## Rad54b – DNA repair and recombination protein RAD54B, Mus musculus

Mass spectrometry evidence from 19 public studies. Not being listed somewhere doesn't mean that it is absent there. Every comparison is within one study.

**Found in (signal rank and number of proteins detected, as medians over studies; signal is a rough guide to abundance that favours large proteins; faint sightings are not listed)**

- femur [no. 1200 of 6200 (1 study)]
- pelvis [no. 1500 of 6100 (1 study)]
- forearm bone [no. 1900 of 6400 (1 study)]
- Hepa 1-6 cells [no. 3000 of 7800 (1 study)]
- calvaria [no. 2300 of 4600 (1 study)]
- spermatogonia [no. 2800 of 5900 (2 studies, 1900 to 3600)]
- full-grown oocytes [no. 2800 of 4200 (1 study)]
- spermatocytes [no. 3800 of 7000 (1 study)]
- embryonic fibroblasts [no. 4300 of 8000 (2 studies, 3900 to 4800)]
- embryonic stem cells [no. 4700 of 7700 (2 studies, 4400 to 5000)]
- testis [no. 5700 of 8600 (3 studies, 4800 to 7100)]

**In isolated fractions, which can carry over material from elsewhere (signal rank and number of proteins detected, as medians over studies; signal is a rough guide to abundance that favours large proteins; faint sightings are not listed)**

- embryonic stem cells, chromatin [no. 1000 of 7900 (1 study)]

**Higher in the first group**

- anti-IgM + anti-CD40 (40 h) vs naive, in B cells purified from lymph nodes of adult C57BL/6 mice: quantified only in IgM + CD40 (n=3)
- late G1 (high phospho-Rb) vs G0/early G1 (low phospho-Rb), in activated OT-1 CD8 T cells expanded in culture from mouse lymph nodes, fixed and sorted by cell cycle phase: 1.6× (n=3)
- CD3/CD28 stimulation for 48 h vs not stimulated, Foxk1 knockout, in CD8+ T cells from wild-type mice: quantified only in KO 48 h (n=4)
- round spermatids vs late diplotene spermatocytes, in sorted male germ cells from mouse testis: 4.1× (n=3)
- early pachytene vs zygotene spermatocytes, in sorted male germ cells from mouse testis: 2.4× (n=3)

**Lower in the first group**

- TLR9 ligand added vs none, in wild-type B cells stimulated with anti-IgM and anti-CD40, in splenic CD23+ B cells from mice, purified and stimulated in vitro: 1.5× (n=4)
- TLR9 ligand added vs none, in Rock1 knockout B cells stimulated with anti-IgM and anti-CD40, in splenic CD23+ B cells from mice, purified and stimulated in vitro: 1.8× (n=4)
- Ctu1 knockout vs control, both with 50 nM rapamycin, in mouse EPP2 pancreatic cancer cells with doxycycline-induced Cas9: 1.7× (n=5)
- Elp3 knockout vs control, both with 50 nM rapamycin, in mouse EPP2 pancreatic cancer cells with doxycycline-induced Cas9: 1.5× (n=5)
- 4F mini-oocytes (day 21) vs in vivo fully grown oocytes, in oocyte-like cells (mini-oocytes) induced in culture from mouse embryonic stem cells vs fully grown oocytes collected from ovaries of mice: 6.6× (n=3)
- 8F mini-oocytes (day 21) vs in vivo fully grown oocytes, in oocyte-like cells (mini-oocytes) induced in culture from mouse embryonic stem cells vs fully grown oocytes collected from ovaries of mice: 6.2× (n=3)
- zygotene vs leptotene spermatocytes, in sorted male germ cells from mouse testis: 4.4× (n=3)
- early diplotene vs late pachytene spermatocytes, in sorted male germ cells from mouse testis: 4.5× (n=3)

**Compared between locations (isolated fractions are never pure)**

- nucleus vs whole cell input, in mouse neural stem cells: 17× lower (n=4)
- nucleus vs cytosol, in mouse neural stem cells: 18× lower (n=4)